## Vitis vinifera VIT_15s0046g01570 – chitinase

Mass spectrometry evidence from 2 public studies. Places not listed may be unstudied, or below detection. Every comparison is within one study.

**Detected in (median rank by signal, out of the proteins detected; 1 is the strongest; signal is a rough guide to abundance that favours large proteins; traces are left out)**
- leaf (Vitis vinifera with Grapevine red blotch virus) | #690 of 2400 (1 study)
- berry skin | #500 of 1000 (1 study)
- leaf | #760 of 2300 (1 study)
- leaf petiole | #1300 of 3900 (1 study)
- young leaf (Vitis vinifera with Grapevine red blotch virus) | #1000 of 2400 (1 study)
- leaf petiole (Vitis vinifera with Grapevine red blotch virus) | #1600 of 4000 (1 study)
- young leaf | #1600 of 2400 (1 study)